**yheB (UPF0754 membrane protein YheB) in Bacillus subtilis**

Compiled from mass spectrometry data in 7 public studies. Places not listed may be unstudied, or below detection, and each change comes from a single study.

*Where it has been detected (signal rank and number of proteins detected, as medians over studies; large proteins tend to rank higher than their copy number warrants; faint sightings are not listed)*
* spores [#780 of 1800 (1 study)]
* cultured cells [#1000 of 1700 (5 studies, 820 to 1100)]
* pellicle biofilm [#1300 of 2500 (1 study)]

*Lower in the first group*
* 20 h vs 8 h of biofilm growth, in pellicle biofilm of Bacillus subtilis NCIB 3610: 2.1-fold (n=3)
* 32 h vs 8 h of biofilm growth, in pellicle biofilm of Bacillus subtilis NCIB 3610: 2.3-fold (n=3)